NME3, Nucleoside diphosphate kinase, Bos taurus [A5PK70]

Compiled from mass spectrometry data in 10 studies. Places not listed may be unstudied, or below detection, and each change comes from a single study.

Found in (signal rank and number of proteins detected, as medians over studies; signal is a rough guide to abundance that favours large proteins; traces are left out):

submandibular gland | #810 of 3100 (1 study)
myoblasts | #1000 of 4800 (1 study)
cumulus cells | #920 of 2100 (1 study)
anterior pituitary | #1200 of 3800 (1 study)
testis | #1700 of 4400 (1 study)
rumen epithelium | #1400 of 3000 (1 study)
arcuate nucleus | #1900 of 4300 (1 study)
kidney | #2200 of 5200 (1 study)

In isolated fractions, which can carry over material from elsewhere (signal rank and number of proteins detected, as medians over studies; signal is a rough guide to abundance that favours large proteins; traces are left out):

heart, mitochondria | #810 of 3500 (1 study)

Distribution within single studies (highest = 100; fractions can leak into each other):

ovarian cortex decellularized extracellular matrix 100, oviduct decellularized extracellular matrix 38, ovarian medulla decellularized extracellular matrix 26, endometrium decellularized extracellular matrix 17

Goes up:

conventional differentiation medium vs undifferentiated myoblasts in myoblast medium, in primary bovine myoblast lines derived from skeletal muscle and expanded in culture: 2.4× (n=2)

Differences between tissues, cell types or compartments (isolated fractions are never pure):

ovarian cortex vs ovarian medulla, in Bos taurus decellularized extracellular matrix: 4× higher (n=10)